Title: vms-1 tRNA endonuclease vms-1 in Caenorhabditis elegans [P34511]

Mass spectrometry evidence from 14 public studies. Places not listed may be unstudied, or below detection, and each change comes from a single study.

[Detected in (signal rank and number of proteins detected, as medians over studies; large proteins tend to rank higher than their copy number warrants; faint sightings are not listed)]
• young adult  no. 1200 of 5400 (1 study)
• L4 larva  no. 3100 of 6000 (1 study)
• whole organism  no. 2800 of 4300 (4 studies, 2100 to 3400)
• whole body  no. 3100 of 5200 (5 studies, 2200 to 3900)
• whole animal  no. 3500 of 6000 (1 study)

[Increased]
• day 6 vs day 0, wild type, in insoluble protein aggregates from Caenorhabditis elegans: 1.6x (n=3)
• added Hsp16.2 vs no added chaperone, in insoluble fraction of lysate from non-synchronized hsp-17 deletion Caenorhabditis elegans heated at 37 °C: quantified only in plus Hsp16.2 (n=4)

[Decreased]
• daf-2(e1370) vs wild type, both at day 15 of adulthood, in whole adult C. elegans worms: quantified only in WT day 15 (n=4)